Nucleic acid-binding proteins captured by cross-linking and Ti4+-IMAC versus total lysate in human HEK293T cells [1-370 of 1111]

HEK293T cells were treated with formaldehyde so that proteins touching DNA or RNA became covalently attached to them. The cells were dissolved in TRIzol, and the cross-linked nucleic acid–protein complexes were precipitated from the interphase and organic phase. These complexes were then captured on titanium-ion affinity beads, which bind the phosphate backbone of nucleic acids, before heat reversed the cross-links. The captured proteins are compared with a total lysate of the same cells.

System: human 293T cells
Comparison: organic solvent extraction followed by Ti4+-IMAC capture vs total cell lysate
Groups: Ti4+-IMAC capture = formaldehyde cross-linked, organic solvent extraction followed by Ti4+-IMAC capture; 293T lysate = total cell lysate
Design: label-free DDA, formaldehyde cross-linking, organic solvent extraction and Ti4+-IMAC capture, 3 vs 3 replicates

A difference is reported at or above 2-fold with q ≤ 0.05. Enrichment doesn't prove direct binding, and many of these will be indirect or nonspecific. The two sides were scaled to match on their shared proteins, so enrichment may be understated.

Of 2869 proteins tested, 1111 were enriched.

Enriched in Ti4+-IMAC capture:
RNA exonuclease 4 (REXO4)	230×, 3/3 agree, q=1e-05
Matrix-remodeling-associated protein 7 (MXRA7)	210×, 2/2 agree, q=8e-06
Large ribosomal subunit protein eL29 (RPL29)	170×, 3/3 agree, q=2e-07
Sacsin (SACS)	160×, 3/3 agree, q=9e-06
Surfeit locus protein 6 (SURF6)	110×, 3/3 agree, q=6e-07
Eukaryotic translation initiation factor 4B (EIF4B)	66×, 3/3 agree, q=2e-07
RecQ-like DNA helicase BLM (BLM)	64×, 3/3 agree, q=9e-05
Histone H1.2 (H1-2)	59×, 3/3 agree, q=2e-07
YLP motif-containing protein 1 (YLPM1)	54×, 3/3 agree, q=3e-07
RNA-binding protein 6 (RBM6)	54×, 3/3 agree, q=8e-05
Protein PRRC2C (PRRC2C)	54×, 3/3 agree, q=1e-06
High mobility group protein HMG-I/HMG-Y (HMGA1)	51×, 3/3 agree, q=4e-06
Peptidyl-prolyl cis-trans isomerase G (PPIG)	49×, 3/3 agree, q=6e-06
RNA-binding protein 34 (RBM34)	47×, 3/3 agree, q=3e-07
Scaffold attachment factor B2 (SAFB2)	46×, 3/3 agree, q=3e-07
Spermatid perinuclear RNA-binding protein (STRBP)	46×, 3/3 agree, q=1e-05
G patch domain-containing protein 8 (GPATCH8)	46×, 3/3 agree, q=0.0002
Ubiquitin carboxyl-terminal hydrolase 36 (USP36)	43×, 3/3 agree, q=3e-06
Pre-mRNA-splicing factor RBM22 (RBM22)	42×, 3/3 agree, q=1e-05
Cip1-interacting zinc finger protein (CIZ1)	42×, 3/3 agree, q=3e-05
RNA-binding protein 15 (RBM15)	41×, 3/3 agree, q=3e-07
Pericentrin (PCNT)	41×, 3/3 agree, q=7e-06
Protein PRRC2A (PRRC2A)	40×, 3/3 agree, q=3e-07
Zinc finger CCCH domain-containing protein 18 (ZC3H18)	39×, 3/3 agree, q=7e-07
Death-inducer obliterator 1 (DIDO1)	38×, 3/3 agree, q=2e-05
BUD13 homolog (BUD13)	37×, 3/3 agree, q=3e-05
Nucleolar protein 8 (NOL8)	37×, 3/3 agree, q=4e-06
Arginine/serine-rich protein PNISR (PNISR)	36×, 3/3 agree, q=1e-05
Nucleolar MIF4G domain-containing protein 1 (NOM1)	36×, 3/3 agree, q=8e-06
Something about silencing protein 10 (UTP3)	36×, 3/3 agree, q=8e-06
Nuclear cap-binding protein subunit 3 (NCBP3)	35×, 3/3 agree, q=2e-06
Zinc finger CCHC domain-containing protein 9 (ZCCHC9)	35×, 3/3 agree, q=1e-06
ATP-dependent DNA helicase DDX31 (DDX31)	34×, 3/3 agree, q=1e-06
Protein FRG1 (FRG1)	34×, 3/3 agree, q=9e-06
Zinc finger protein 638 (ZNF638)	32×, 3/3 agree, q=5e-07
Serum response factor-binding protein 1 (SRFBP1)	32×, 3/3 agree, q=4e-06
Large ribosomal subunit protein eL31 (RPL31)	32×, 3/3 agree, q=2e-07
Protein CASC3 (CASC3)	31×, 3/3 agree, q=4e-05
Guanine nucleotide-binding protein-like 3 (GNL3)	31×, 3/3 agree, q=2e-07
PIN2/TERF1-interacting telomerase inhibitor 1 (PINX1)	31×, 3/3 agree, q=2e-06
Histone H2A type 1-C (H2AC6/H2AC25/H2AC4)	30×, 3/3 agree, q=2e-07
NF-kappa-B-activating protein (NKAP)	30×, 3/3 agree, q=4e-06
Coiled-coil domain-containing protein 86 (CCDC86)	30×, 3/3 agree, q=6e-07
Ribosome biogenesis protein NSA2 homolog (NSA2)	30×, 3/3 agree, q=2e-07
Zinc finger protein 318 (ZNF318)	29×, 3/3 agree, q=0.0006
RNA 2'-O-methyltransferase FBLL1 (FBLL1)	29×, 3/3 agree, q=0.02
KH domain-containing, RNA-binding, signal transduction-associated protein 1 (KHDRBS1)	29×, 3/3 agree, q=1e-06
Fibronectin (FN1)	29×, 3/3 agree, q=3e-06
Smad nuclear-interacting protein 1 (SNIP1)	29×, 3/3 agree, q=1e-05
Lysine-rich nucleolar protein 1 (KNOP1)	29×, 3/3 agree, q=2e-06
La-related protein 7 (LARP7)	29×, 3/3 agree, q=1e-05
Probable RNA-binding protein 19 (RBM19)	29×, 3/3 agree, q=4e-07
Zinc finger CCCH domain-containing protein 4 (ZC3H4)	28×, 3/3 agree, q=4e-05
Probable ATP-dependent RNA helicase DDX10 (DDX10)	28×, 3/3 agree, q=3e-07
FMR1-interacting protein NUFIP2 (NUFIP2)	28×, 3/3 agree, q=2e-06
Splicing factor Cactin (CACTIN)	28×, 3/3 agree, q=2e-05
Protein PRRC2B (PRRC2B)	27×, 3/3 agree, q=4e-06
ATP-dependent RNA helicase DHX8 (DHX8)	27×, 3/3 agree, q=7e-07
Pumilio homolog 3 (PUM3)	27×, 3/3 agree, q=2e-07
RING-type E3 ubiquitin-protein ligase PPIL2 (PPIL2)	27×, 3/3 agree, q=5e-06
Ribosome biogenesis protein NOP53 (NOP53)	27×, 3/3 agree, q=3e-05
Kinesin-like protein KIFC1 (KIFC1)	27×, 3/3 agree, q=0.001
Pre-mRNA cleavage complex 2 protein Pcf11 (PCF11)	27×, 3/3 agree, q=7e-06
Protein lin-28 homolog B (LIN28B)	27×, 3/3 agree, q=4e-06
pre-mRNA 3' end processing protein WDR33 (WDR33)	27×, 3/3 agree, q=4e-06
A-kinase anchor protein 17A (AKAP17A)	26×, 3/3 agree, q=7e-05
Nicastrin (NCSTN)	26×, 3/3 agree, q=0.0002
Proliferation marker protein Ki-67 (MKI67)	26×, 3/3 agree, q=2e-07
Transcription factor 20 (TCF20)	26×, 3/3 agree, q=0.0004
Centromere protein F (CENPF)	25×, 3/3 agree, q=0.0002
U3 small nucleolar RNA-associated protein 18 homolog (UTP18)	25×, 3/3 agree, q=2e-06
Arginine and glutamate-rich protein 1 (ARGLU1)	25×, 3/3 agree, q=1e-05
Ribosome biogenesis protein SLX9 homolog (SLX9)	25×, 3/3 agree, q=2e-05
Msx2-interacting protein (SPEN)	25×, 3/3 agree, q=2e-06
Large ribosomal subunit protein eL6 (RPL6)	24×, 3/3 agree, q=2e-07
Lysosome-associated membrane glycoprotein 1 (LAMP1)	24×, 3/3 agree, q=3e-07
U3 small nucleolar RNA-interacting protein 2 (RRP9)	24×, 3/3 agree, q=2e-06
Pumilio homolog 2 (PUM2)	24×, 3/3 agree, q=1e-05
Telomerase RNA component interacting RNase (TRIR)	24×, 3/3 agree, q=0.008
Nesprin-1 (SYNE1)	24×, 3/3 agree, q=2e-05
DBIRD complex subunit ZNF326 (ZNF326)	24×, 3/3 agree, q=7e-07
Constitutive coactivator of PPAR-gamma-like protein 1 (FAM120A)	24×, 3/3 agree, q=2e-06
Zinc finger RNA-binding protein (ZFR)	24×, 3/3 agree, q=2e-07
UAP56-interacting factor (FYTTD1)	23×, 3/3 agree, q=9e-07
Periphilin-1 (PPHLN1)	23×, 3/3 agree, q=1e-06
Polymerase delta-interacting protein 3 (POLDIP3)	22×, 3/3 agree, q=3e-07
Thyroid hormone receptor-associated protein 3 (THRAP3)	22×, 3/3 agree, q=2e-07
U4/U6.U5 small nuclear ribonucleoprotein 27 kDa protein (SNRNP27)	22×, 3/3 agree, q=6e-06
Nucleolar GTP-binding protein 2 (GNL2)	22×, 3/3 agree, q=7e-07
RNA-binding protein 28 (RBM28)	22×, 3/3 agree, q=2e-07
Terminal nucleotidyltransferase 4B (TENT4B)	22×, 3/3 agree, q=4e-06
LINE-1 retrotransposable element ORF1 protein (L1RE1)	22×, 3/3 agree, q=5e-06
RNA-binding protein Raly (RALY)	22×, 3/3 agree, q=2e-07
Elongin-A (ELOA)	22×, 3/3 agree, q=9e-05
Coiled-coil domain-containing protein 137 (CCDC137)	21×, 3/3 agree, q=2e-06
Putative RNA-binding protein 15B (RBM15B)	21×, 3/3 agree, q=8e-05
PH-interacting protein (PHIP)	21×, 3/3 agree, q=1e-05
E3 ISG15--protein ligase HERC5 (HERC5)	21×, 3/3 agree, q=5e-05
RNA-binding motif protein, X chromosome (RBMX)	21×, 3/3 agree, q=2e-07
Nucleolar and spindle-associated protein 1 (NUSAP1)	21×, 3/3 agree, q=7e-05
Serine/arginine repetitive matrix protein 2 (SRRM2)	20×, 3/3 agree, q=2e-07
Glypican-4 (GPC4)	20×, 3/3 agree, q=2e-05
Ribosomal RNA processing protein 1 homolog B (RRP1B)	20×, 3/3 agree, q=2e-07
CUGBP Elav-like family member 1 (CELF1)	20×, 3/3 agree, q=3e-06
Zinc finger protein 280C (ZNF280C)	20×, 3/3 agree, q=6e-05
Bcl-2-associated transcription factor 1 (BCLAF1)	19×, 3/3 agree, q=3e-07
ATP-dependent RNA helicase DDX54 (DDX54)	19×, 3/3 agree, q=5e-07
Serine/threonine-protein kinase PRP4 homolog (PRP4K)	19×, 3/3 agree, q=3e-07
RNA-binding protein 12B (RBM12B)	19×, 3/3 agree, q=2e-06
Ribosome-binding protein 1 (RRBP1)	19×, 3/3 agree, q=3e-07
Inner centromere protein (INCENP)	19×, 3/3 agree, q=7e-06
Thyroid transcription factor 1-associated protein 26 (CCDC59)	19×, 3/3 agree, q=0.02
Zinc finger protein 281 (ZNF281)	19×, 3/3 agree, q=4e-05
Centromere protein C (CENPC)	18×, 3/3 agree, q=0.0001
Ribosome biogenesis protein BMS1 homolog (BMS1)	18×, 3/3 agree, q=4e-07
Protein SON (SON)	18×, 3/3 agree, q=6e-07
Pre-mRNA-processing factor 40 homolog A (PRPF40A)	18×, 3/3 agree, q=2e-07
Large ribosomal subunit protein uL29 (RPL35)	18×, 3/3 agree, q=2e-07
Transcriptional repressor CTCF (CTCF)	18×, 3/3 agree, q=1e-06
PHD finger protein 14 (PHF14)	18×, 3/3 agree, q=0.0002
Large ribosomal subunit protein uL30 (RPL7)	18×, 3/3 agree, q=2e-07
RNA polymerase-associated protein LEO1 (LEO1)	18×, 3/3 agree, q=5e-05
U3 small nucleolar RNA-associated protein 25 homolog (UTP25)	17×, 3/3 agree, q=1e-05
Myc-associated zinc finger protein (MAZ)	17×, 3/3 agree, q=2e-06
Cleavage and polyadenylation specificity factor subunit 4 (CPSF4)	17×, 3/3 agree, q=0.0002
Large ribosomal subunit protein eL42 (RPL36A/RPL36AL)	17×, 3/3 agree, q=5e-07
Pericentriolar material 1 protein (PCM1)	17×, 3/3 agree, q=3e-06
Matrin-3 (MATR3)	17×, 3/3 agree, q=2e-07
Cyclin-dependent kinase 11B (CDK11B)	17×, 3/3 agree, q=2e-06
Protein SCAF11 (SCAF11)	16×, 3/3 agree, q=0.001
Ribosome production factor 1 (RPF1)	16×, 3/3 agree, q=4e-07
Targeting protein for Xklp2 (TPX2)	16×, 3/3 agree, q=0.0002
Ribosomal RNA-processing protein 8 (RRP8)	16×, 3/3 agree, q=3e-06
Guanine nucleotide-binding protein-like 3-like protein (GNL3L)	16×, 3/3 agree, q=1e-05
Far upstream element-binding protein 1 (FUBP1)	16×, 3/3 agree, q=3e-07
RNA polymerase II-associated factor 1 homolog (PAF1)	16×, 3/3 agree, q=6e-06
Protein IWS1 homolog (IWS1)	16×, 3/3 agree, q=0.0002
Protein Wiz (WIZ)	16×, 3/3 agree, q=3e-05
RNA polymerase-associated protein CTR9 homolog (CTR9)	16×, 3/3 agree, q=3e-07
Pre-mRNA-splicing factor CWC22 homolog (CWC22)	16×, 3/3 agree, q=7e-06
Pre-mRNA-splicing factor 38A (PRPF38A)	16×, 3/3 agree, q=2e-06
Nucleolar protein 10 (NOL10)	16×, 3/3 agree, q=4e-06
Probable ATP-dependent RNA helicase DDX56 (DDX56)	16×, 3/3 agree, q=6e-07
Protein ENL (MLLT1)	16×, 3/3 agree, q=0.0003
Protein Red (IK)	16×, 3/3 agree, q=4e-07
Y-box-binding protein 1 (YBX1)	16×, 3/3 agree, q=2e-07
ESF1 homolog (ESF1)	16×, 3/3 agree, q=8e-07
G patch domain-containing protein 4 (GPATCH4)	16×, 3/3 agree, q=7e-07
N-acetylglucosamine-6-sulfatase (GNS)	16×, 3/3 agree, q=2e-06
A-kinase anchor protein 8-like (AKAP8L)	16×, 3/3 agree, q=4e-06
Protein CUSTOS (CUSTOS)	15×, 3/3 agree, q=4e-06
WW domain-binding protein 11 (WBP11)	15×, 3/3 agree, q=6e-05
E3 ubiquitin-protein ligase RAD18 (RAD18)	15×, 3/3 agree, q=0.0003
Ribonucleases P/MRP protein subunit POP1 (POP1)	15×, 3/3 agree, q=2e-06
Splicing factor, proline- and glutamine-rich (SFPQ)	15×, 3/3 agree, q=2e-07
Lysine-specific demethylase 2A (KDM2A)	15×, 3/3 agree, q=3e-05
Splicing factor, suppressor of white-apricot homolog (SFSWAP)	15×, 3/3 agree, q=1e-05
Zinc finger CCHC domain-containing protein 17 (ZCCHC17)	15×, 3/3 agree, q=6e-06
RNA-binding protein 14 (RBM14)	15×, 3/3 agree, q=3e-07
Ribosomal L1 domain-containing protein 1 (RSL1D1)	15×, 3/3 agree, q=7e-07
RNA binding motif protein, X-linked-like-1 (RBMXL1)	15×, 3/3 agree, q=6e-05
ATP-dependent RNA helicase DDX55 (DDX55)	14×, 3/3 agree, q=1e-05
Translation machinery-associated protein 7 (TMA7)	14×, 2/2 agree, q=2e-05
Treacle protein (TCOF1)	14×, 3/3 agree, q=9e-07
Pre-mRNA-splicing factor SLU7 (SLU7)	14×, 3/3 agree, q=2e-05
Zinc finger CCCH domain-containing protein 14 (ZC3H14)	14×, 3/3 agree, q=2e-06
FAST kinase domain-containing protein 2, mitochondrial (FASTKD2)	14×, 3/3 agree, q=0.003
Activity-dependent neuroprotector homeobox protein (ADNP)	14×, 3/3 agree, q=2e-05
Protein ELYS (AHCTF1)	14×, 3/3 agree, q=6e-06
rRNA-processing protein UTP23 homolog (UTP23)	14×, 3/3 agree, q=4e-07
Nucleolar protein 12 (NOL12)	14×, 3/3 agree, q=0.0002
Protein virilizer homolog (VIRMA)	14×, 3/3 agree, q=0.0004
ATP-dependent RNA helicase DDX24 (DDX24)	14×, 3/3 agree, q=7e-07
Heterogeneous nuclear ribonucleoprotein M (HNRNPM)	14×, 3/3 agree, q=2e-07
Protein SDA1 homolog (SDAD1)	14×, 3/3 agree, q=6e-05
Kinesin-like protein KIF23 (KIF23)	14×, 3/3 agree, q=4e-05
Putative ATP-dependent RNA helicase DHX57 (DHX57)	14×, 3/3 agree, q=6e-05
Suppressor of SWI4 1 homolog (PPAN)	14×, 3/3 agree, q=5e-07
rRNA-processing protein FCF1 homolog (FCF1)	14×, 3/3 agree, q=9e-07
Probable U3 small nucleolar RNA-associated protein 11 (UTP11)	13×, 3/3 agree, q=4e-07
Ribosome production factor 2 homolog (RPF2)	13×, 3/3 agree, q=9e-07
Cell growth-regulating nucleolar protein (LYAR)	13×, 3/3 agree, q=2e-07
Structural maintenance of chromosomes flexible hinge domain-containing protein 1 (SMCHD1)	13×, 3/3 agree, q=4e-06
Histone H1.10 (H1-10)	13×, 3/3 agree, q=2e-07
RNA-binding protein 25 (RBM25)	13×, 3/3 agree, q=6e-07
Transcriptional activator protein Pur-alpha (PURA)	13×, 3/3 agree, q=1e-05
Chromodomain-helicase-DNA-binding protein 3 (CHD3)	13×, 3/3 agree, q=0.0002
Large ribosomal subunit protein eL32 (RPL32)	13×, 3/3 agree, q=2e-07
U4/U6 small nuclear ribonucleoprotein Prp3 (PRPF3)	13×, 3/3 agree, q=2e-06
Coilin (COIL)	13×, 3/3 agree, q=4e-07
Ribonucleoprotein PTB-binding 2 (RAVER2)	13×, 3/3 agree, q=0.002
Zinc finger and BTB domain-containing protein 11 (ZBTB11)	13×, 3/3 agree, q=0.001
U2 snRNP-associated SURP motif-containing protein (U2SURP)	13×, 3/3 agree, q=2e-06
Putative ribosomal protein eL39-like 5 (RPL39P5/RPL39)	13×, 3/3 agree, q=1e-05
ATP-dependent RNA helicase DDX50 (DDX50)	13×, 3/3 agree, q=3e-07
Mitotic spindle assembly checkpoint protein MAD1 (MAD1L1)	13×, 3/3 agree, q=0.002
28S rRNA (cytosine-C(5))-methyltransferase (NSUN5)	13×, 3/3 agree, q=1e-05
Serine/arginine-rich splicing factor 6 (SRSF6)	13×, 3/3 agree, q=2e-06
Zinc finger MYM-type protein 2 (ZMYM2)	13×, 3/3 agree, q=0.001
Histone deacetylase complex subunit SAP18 (SAP18)	13×, 3/3 agree, q=2e-06
Large ribosomal subunit protein eL19 (RPL19)	13×, 3/3 agree, q=6e-05
MKI67 FHA domain-interacting nucleolar phosphoprotein (NIFK)	13×, 3/3 agree, q=5e-07
Insulin-like growth factor 2 mRNA-binding protein 3 (IGF2BP3)	13×, 3/3 agree, q=6e-07
RNA-binding protein 27 (RBM27)	13×, 3/3 agree, q=3e-05
Large ribosomal subunit protein uL2 (RPL8)	13×, 3/3 agree, q=2e-07
Scaffold attachment factor B1 (SAFB)	12×, 3/3 agree, q=3e-07
Probable helicase with zinc finger domain (HELZ)	12×, 3/3 agree, q=5e-05
Nucleolar transcription factor 1 (UBTF)	12×, 3/3 agree, q=6e-07
Serine/threonine-protein phosphatase 1 regulatory subunit 10 (PPP1R10)	12×, 3/3 agree, q=0.0001
U3 small nucleolar RNA-associated protein 14 homolog A (UTP14A)	12×, 3/3 agree, q=3e-07
PHD finger protein 3 (PHF3)	12×, 3/3 agree, q=0.0004
Zinc finger Ran-binding domain-containing protein 2 (ZRANB2)	12×, 3/3 agree, q=4e-05
Probable ATP-dependent RNA helicase DDX27 (DDX27)	12×, 3/3 agree, q=2e-06
Probable rRNA-processing protein EBP2 (EBNA1BP2)	12×, 3/3 agree, q=2e-07
Ribosome biogenesis regulatory protein homolog (RRS1)	12×, 3/3 agree, q=4e-07
SURP and G-patch domain-containing protein 2 (SUGP2)	12×, 3/3 agree, q=7e-07
GTPase Era, mitochondrial (ERAL1)	12×, 3/3 agree, q=2e-05
BTB/POZ domain-containing protein KCTD15 (KCTD15)	12×, 2/2 agree, q=0.0001
28S rRNA (cytosine(4447)-C(5))-methyltransferase (NOP2)	12×, 3/3 agree, q=2e-07
Regulator of nonsense transcripts 3B (UPF3B)	12×, 3/3 agree, q=5e-07
Microtubule-associated protein 4 (MAP4)	12×, 3/3 agree, q=9e-07
Serine/arginine-rich splicing factor 5 (SRSF5)	12×, 3/3 agree, q=4e-07
DDB1- and CUL4-associated factor 13 (DCAF13)	12×, 3/3 agree, q=6e-06
Protein MCM10 homolog (MCM10)	12×, 3/3 agree, q=0.001
Serine/arginine repetitive matrix protein 1 (SRRM1)	12×, 3/3 agree, q=2e-06
Zinc finger protein 592 (ZNF592)	12×, 3/3 agree, q=0.0005
Protein TASOR 2 (TASOR2)	12×, 3/3 agree, q=0.0005
Histone lysine demethylase PHF8 (PHF8)	12×, 3/3 agree, q=3e-05
KH homology domain-containing protein 4 (KHDC4)	12×, 3/3 agree, q=0.0002
KRR1 small subunit processome component homolog (KRR1)	12×, 3/3 agree, q=1e-06
Insulin-like growth factor 2 mRNA-binding protein 2 (IGF2BP2)	12×, 3/3 agree, q=2e-06
Serine/arginine-rich splicing factor 4 (SRSF4)	12×, 3/3 agree, q=2e-07
Probable ATP-dependent RNA helicase DDX41 (DDX41)	12×, 3/3 agree, q=1e-05
Insulin-like growth factor 2 mRNA-binding protein 1 (IGF2BP1)	12×, 3/3 agree, q=2e-07
Protein RRP5 homolog (PDCD11)	11×, 3/3 agree, q=2e-07
RNA polymerase-associated protein RTF1 homolog (RTF1)	11×, 3/3 agree, q=4e-05
Heterochromatin protein 1-binding protein 3 (HP1BP3)	11×, 3/3 agree, q=2e-06
Histone-lysine N-methyltransferase SETD1A (SETD1A)	11×, 3/3 agree, q=0.001
Interleukin enhancer-binding factor 3 (ILF3)	11×, 3/3 agree, q=2e-07
Rac GTPase-activating protein 1 (RACGAP1)	11×, 3/3 agree, q=7e-06
Large ribosomal subunit protein eL8 (RPL7A)	11×, 3/3 agree, q=9e-07
Biorientation of chromosomes in cell division protein 1-like 1 (BOD1L1)	11×, 3/3 agree, q=0.0008
Splicing regulatory glutamine/lysine-rich protein 1 (SREK1)	11×, 3/3 agree, q=1e-06
ATPase family AAA domain-containing protein 2 (ATAD2)	11×, 3/3 agree, q=2e-05
Splicing factor 1 (SF1)	11×, 3/3 agree, q=8e-07
RNA-binding protein with multiple splicing (RBPMS)	11×, 2/2 agree, q=0.006
Protein argonaute-2 (AGO2)	11×, 3/3 agree, q=0.0006
Small subunit processome component 20 homolog (UTP20)	11×, 3/3 agree, q=4e-06
Sister chromatid cohesion protein PDS5 homolog B (PDS5B)	11×, 3/3 agree, q=0.0005
Zinc finger protein 428 (ZNF428)	11×, 3/3 agree, q=0.0003
U3 small nucleolar ribonucleoprotein protein MPP10 (MPHOSPH10)	11×, 3/3 agree, q=1e-06
Ras GTPase-activating protein-binding protein 2 (G3BP2)	11×, 3/3 agree, q=3e-06
Pescadillo homolog (PES1)	11×, 3/3 agree, q=0.0001
Nucleolar RNA helicase 2 (DDX21)	11×, 3/3 agree, q=2e-07
Multiple myeloma tumor-associated protein 2 (MMTAG2)	11×, 3/3 agree, q=8e-06
RNA-binding protein 26 (RBM26)	11×, 3/3 agree, q=1e-06
Bromodomain adjacent to zinc finger domain protein 1A (BAZ1A)	11×, 3/3 agree, q=3e-06
Tight junction protein 1 (TJP1)	11×, 3/3 agree, q=0.002
RRP15-like protein (RRP15)	11×, 3/3 agree, q=5e-06
Bromodomain adjacent to zinc finger domain protein 2A (BAZ2A)	11×, 3/3 agree, q=1e-05
Nuclear receptor coactivator 5 (NCOA5)	11×, 3/3 agree, q=3e-06

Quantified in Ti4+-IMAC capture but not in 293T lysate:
Non-histone chromosomal protein HMG-17 (HMGN2/HMGN3)	3/3 replicates
YTH domain-containing protein 1 (YTHDC1)	3/3 replicates
Spliceosome-associated protein CWC15 homolog (CWC15)	3/3 replicates
Protein FAM133B (FAM133B/FAM133A)	3/3 replicates
Hepatoma-derived growth factor-related protein 3 (HDGFL3)	3/3 replicates
High mobility group protein HMGI-C (HMGA2)	3/3 replicates
RNA-binding protein 38 (RBM38/RBM24)	3/3 replicates
Zinc finger CCCH domain-containing protein 13 (ZC3H13)	3/3 replicates
Retinitis pigmentosa 9 protein (RP9)	3/3 replicates
Syndecan-1 (SDC1)	3/3 replicates
Osteopetrosis-associated transmembrane protein 1 (OSTM1)	3/3 replicates
Podocalyxin (PODXL)	3/3 replicates
Centrosomal protein of 131 kDa (CEP131)	3/3 replicates
Serine/arginine-rich splicing factor 12 (SRSF12)	3/3 replicates
NK-tumor recognition protein (NKTR)	3/3 replicates
RNA-binding protein 33 (RBM33)	3/3 replicates
Tetraspanin-3 (TSPAN3)	3/3 replicates
Zinc finger protein 512B (ZNF512B)	3/3 replicates
Myelin expression factor 2 (MYEF2)	3/3 replicates
Tudor domain-containing protein 3 (TDRD3)	3/3 replicates
Nuclear envelope pore membrane protein POM 121 (POM121)	3/3 replicates
Lysine-specific demethylase PHF2 (PHF2)	3/3 replicates
Retinoic acid-induced protein 1 (RAI1)	3/3 replicates
Uncharacterized protein NKAPD1 (NKAPD1)	3/3 replicates
ATPase MORC2 (MORC2)	3/3 replicates
PHD and RING finger domain-containing protein 1 (PHRF1)	3/3 replicates
Dual specificity protein kinase CLK3 (CLK3)	3/3 replicates
G patch domain-containing protein 11 (GPATCH11)	3/3 replicates
Double-stranded RNA-binding protein Staufen homolog 2 (STAU2)	3/3 replicates
Cytospin-A (SPECC1L)	3/3 replicates
Nitric oxide-associated protein 1 (NOA1)	3/3 replicates
E3 ubiquitin-protein ligase Hakai (CBLL1)	3/3 replicates
G patch domain-containing protein 1 (GPATCH1)	3/3 replicates
RNA-binding protein MEX3A (MEX3A)	3/3 replicates
U2 small nuclear ribonucleoprotein auxiliary factor 35 kDa subunit-related protein 2 (ZRSR2/ZRSR2P1)	3/3 replicates
Transcription factor GATA-4 (GATA4)	3/3 replicates
Histone-lysine N-methyltransferase 2A (KMT2A)	3/3 replicates
Zinc finger protein 800 (ZNF800)	3/3 replicates
MRN complex-interacting protein (MRNIP)	3/3 replicates
Glypican-1 (GPC1)	3/3 replicates
Telomeric repeat-binding factor 1 (TERF1)	3/3 replicates
DNA-binding protein REPIN1 (REPIN1)	3/3 replicates
Uncharacterized protein C19orf47 (C19orf47)	3/3 replicates
MAX gene-associated protein (MGA)	3/3 replicates
Tetratricopeptide repeat protein 14 (TTC14)	3/3 replicates
PHD finger protein 23 (PHF23)	3/3 replicates
Peroxynitrite isomerase THAP4 (THAP4)	3/3 replicates
Trinucleotide repeat-containing gene 6B protein (TNRC6B)	3/3 replicates
Ribonuclease H1 (RNASEH1)	3/3 replicates
Outer dense fiber protein 2 (ODF2)	3/3 replicates
Histone-lysine N-methyltransferase, H3 lysine-36 specific (NSD1)	3/3 replicates
Homeobox protein Nkx-2.5 (NKX2-5)	3/3 replicates
G2 and S phase-expressed protein 1 (GTSE1)	3/3 replicates
Histone-lysine N-methyltransferase SUV39H1 (SUV39H1)	3/3 replicates
Glycylpeptide N-tetradecanoyltransferase 2 (NMT2)	3/3 replicates
Vacuolar protein sorting-associated protein 72 homolog (VPS72)	3/3 replicates
Exonuclease 1 (EXO1)	3/3 replicates
Microtubule-associated protein 1A (MAP1A)	3/3 replicates
Transcription termination factor 4, mitochondrial (MTERF4)	3/3 replicates
Trinucleotide repeat-containing gene 6A protein (TNRC6A)	3/3 replicates
Lysine-specific demethylase 4A (KDM4A)	3/3 replicates
Genetic suppressor element 1 (GSE1)	3/3 replicates
Lethal(3)malignant brain tumor-like protein 3 (L3MBTL3)	3/3 replicates
Transcription termination factor 1 (TTF1)	3/3 replicates
Ubiquitin carboxyl-terminal hydrolase 42 (USP42)	3/3 replicates
Zinc finger CCHC domain-containing protein 7 (ZCCHC7)	3/3 replicates
Chromobox protein homolog 6 (CBX6)	3/3 replicates
PWWP domain-containing protein 2A (PWWP2A)	3/3 replicates
Zinc finger protein 48 (ZNF48)	3/3 replicates
Kinesin-like protein KIF20B (KIF20B)	3/3 replicates
Vasculin (GPBP1)	3/3 replicates
Citron Rho-interacting kinase (CIT)	3/3 replicates
Probable splicing factor YJU2B (YJU2B)	3/3 replicates
Receptor-type tyrosine-protein phosphatase alpha (PTPRA)	3/3 replicates
Coiled-coil domain-containing protein 71 (CCDC71)	3/3 replicates
Zinc finger protein 689 (ZNF689)	3/3 replicates
Lysine-specific demethylase 2B (KDM2B)	3/3 replicates
ATP-dependent DNA helicase Q4 (RECQL4)	3/3 replicates
Zinc finger protein 62 homolog (ZFP62)	3/3 replicates
Hypermethylated in cancer 2 protein (HIC2)	3/3 replicates
Centrosomal protein of 135 kDa (CEP135)	3/3 replicates
Kinesin-like protein KIF21A (KIF21A)	3/3 replicates
Centriolar coiled-coil protein of 110 kDa (CCP110)	3/3 replicates
Protein FAM193A (FAM193A)	3/3 replicates
Zinc finger MYND domain-containing protein 11 (ZMYND11)	3/3 replicates
Centriole and centriolar satellite protein OFD1 (OFD1)	3/3 replicates
Claspin (CLSPN)	3/3 replicates
Constitutive coactivator of PPAR-gamma-like protein 2 (FAM120C)	3/3 replicates
E3 ubiquitin-protein ligase RNF169 (RNF169)	3/3 replicates
Zinc transporter ZIP10 (SLC39A10)	3/3 replicates
E3 SUMO-protein ligase CBX4 (CBX4)	3/3 replicates
Transcriptional repressor NF-X1 (NFX1)	3/3 replicates
Coiled-coil domain-containing protein 138 (CCDC138)	3/3 replicates
DNA damage-binding protein 2 (DDB2)	3/3 replicates
Neuroepithelial cell-transforming gene 1 protein (NET1)	3/3 replicates
Nonsense-mediated mRNA decay factor SMG5 (SMG5)	3/3 replicates
DNA helicase MCM9 (MCM9)	3/3 replicates
Centromere-associated protein E (CENPE)	3/3 replicates
GDNF-inducible zinc finger protein 1 (GZF1)	3/3 replicates
Butyrophilin subfamily 2 member A1 (BTN2A1)	3/3 replicates
Solute carrier family 12 member 7 (SLC12A7)	3/3 replicates
Centrosomal protein of 120 kDa (CEP120)	3/3 replicates
Double-stranded RNA-specific editase 1 (ADARB1)	3/3 replicates
3'-5' exoribonuclease HELZ2 (HELZ2)	3/3 replicates
ZZ-type zinc finger-containing protein 3 (ZZZ3)	3/3 replicates
Ubinuclein-2 (UBN2)	3/3 replicates
3'-5' RNA nuclease TATDN2 (TATDN2)	3/3 replicates
Centrosome-associated protein 350 (CEP350)	3/3 replicates
E1A-binding protein p400 (EP400)	3/3 replicates

Nucleolar and RNA-processing proteins dominate the enriched rows, including REXO4, SURF6, NOL8, NOM1 and several RBM splicing factors, together with chromatin proteins such as linker histone H1.2, HMGA1 and HMGA2. The fold changes measure enrichment by the capture relative to the whole lysate, not how abundant each protein is in the cell. A few membrane proteins such as syndecan-1 and OSTM1 were detected only in the capture and are likely nonspecific carryover.